# ATG11 (Autophagy-related protein 11), Saccharomyces cerevisiae

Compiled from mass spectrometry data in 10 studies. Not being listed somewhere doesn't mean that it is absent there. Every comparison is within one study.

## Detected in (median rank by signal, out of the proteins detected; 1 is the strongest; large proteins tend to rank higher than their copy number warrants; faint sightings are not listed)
- cultured cells | #2400 of 3900 (5 studies, 1800 to 2700)

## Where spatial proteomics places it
- cytosol (UniProt gives preautophagosomal structure membrane and vacuole) | yeast cells

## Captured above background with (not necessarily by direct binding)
- Atg1-3GFP pull-down vs GFP alone, in anti-GFP pull-downs from phosphate-starved (8 h) Saccharomyces cerevisiae cells: quantified only in Atg1-GFP (n=4)
- Atg11-3GFP pull-down vs GFP alone, in anti-GFP pull-downs from phosphate-starved (8 h) Saccharomyces cerevisiae cells: quantified only in Atg11-GFP (n=4)
- GFP-Atg11 pull-down vs GFP alone, in anti-GFP pull-downs from phosphate-starved Saccharomyces cerevisiae cells: 68000× (n=4)

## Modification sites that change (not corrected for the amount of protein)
- S613 phosphorylation (Q12527): rapamycin for 1 h vs untreated, in npr1 deletion cells, in Saccharomyces cerevisiae cells grown in synthetic dextrose complete medium: 2.6× higher (n=3)
- S613 phosphorylation (Q12527): nitrogen starvation vs exponential growth, wild type, in Saccharomyces cerevisiae wild-type cells grown in synthetic dextrose complete medium: 2.3× higher (n=6)
- S613 phosphorylation (Q12527): starvation vs exponential growth, in Saccharomyces cerevisiae BY4741 cells: 4.4× higher (n=2)
- S617 phosphorylation (Q12527): rapamycin for 1 h vs untreated, in npr1 deletion cells, in Saccharomyces cerevisiae cells grown in synthetic dextrose complete medium: 2.9× higher (n=3)
- S617 phosphorylation (Q12527): nitrogen starvation vs exponential growth, wild type, in Saccharomyces cerevisiae wild-type cells grown in synthetic dextrose complete medium: 3.9× higher (n=6)
- S935 phosphorylation (Q12527): nitrogen starvation vs exponential growth, wild type, in Saccharomyces cerevisiae wild-type cells grown in synthetic dextrose complete medium: 2.4× higher (n=6)